# NANA (Aspartic proteinase NANA, chloroplast), Arabidopsis thaliana

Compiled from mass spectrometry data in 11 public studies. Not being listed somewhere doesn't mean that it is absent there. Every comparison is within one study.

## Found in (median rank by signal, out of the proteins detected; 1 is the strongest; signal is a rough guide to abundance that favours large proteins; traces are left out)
• shoot — no. 2300 of 6100 (2 studies, 1400 to 3300)
• root — no. 2300 of 5700 (4 studies, 1700 to 4600)
• seedling — no. 3200 of 5400 (3 studies, 2800 to 4100)
• whole plant — no. 6000 of 10000 (1 study)

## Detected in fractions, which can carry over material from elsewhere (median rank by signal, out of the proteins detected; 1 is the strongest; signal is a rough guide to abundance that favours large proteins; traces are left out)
• rosette, apoplast — no. 160 of 820 (1 study)

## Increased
• lon1-1 mutant vs wild type Col-0, in 8-day-old dark-grown seedlings of Arabidopsis thaliana: 1.7x (n=3)

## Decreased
• cold acclimation vs non-acclimated, in apoplastic cell wall-associated proteins extracted with CaCl2 from rosettes of Arabidopsis thaliana accession Col-0: 2.1x (n=4)

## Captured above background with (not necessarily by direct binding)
• AtGRP7 RNA bait pull-down vs empty beads, in AtGRP7 RNA-bait pull-downs from nuclear protein extract of Arabidopsis thaliana seedlings vs empty-bead pull-downs from nuclear protein extract of Arabidopsis thaliana seedlings: 3.1x (n=4)
• pri-miR159a stem-loop RNA pull-down vs empty beads, in streptavidin bead pull-downs of nucleoplasmic extracts from aerial parts of 14-day-old Arabidopsis thaliana Col-0 plants: 2.4x (n=4)